**PP_2036 (Dihydrodipicolinate synthase, putative), Pseudomonas putida**

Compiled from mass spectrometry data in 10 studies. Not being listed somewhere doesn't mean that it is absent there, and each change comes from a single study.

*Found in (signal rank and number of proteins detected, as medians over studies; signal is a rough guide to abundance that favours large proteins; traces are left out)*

• cultured cells; #480 of 2000 (9 studies, middle half 340 to 920)

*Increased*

• PP_3125 deletion vs wild type, both without NaF — Pseudomonas putida KT2440 cells in early exponential growth — 2100x (n=3)

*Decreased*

• gacA deletion vs parent strain — engineered Pseudomonas putida KT2440 strain 2162 cells — 2.2x (n=4)
• L-malate added to D-alanine vs D-alanine alone — engineered Pseudomonas putida KT2440 strain grown in M9 minimal medium — 3.6x (n=3)
• isoprenol vs no isoprenol — Pseudomonas putida KT2440 strain HGL0496 cultured in M9 glucose medium — 2.3x (n=3)
• 1 g/L isoprenol vs glucose — Pseudomonas putida KT2440 wild-type cells carrying plasmid pTE518 — 1.5x (n=2)
• 2 g/L isoprenol vs glucose — Pseudomonas putida KT2440 wild-type cells carrying plasmid pTE518 — 2x (n=2)
• 24 h vs 8 h in deepwell plates — Pseudomonas putida KT2440 engineered strain 2595 — 2x (n=3)
• 48 h vs 8 h in deepwell plates — Pseudomonas putida KT2440 engineered strain 2595 — 3x (n=3); this study has 2 more such comparisons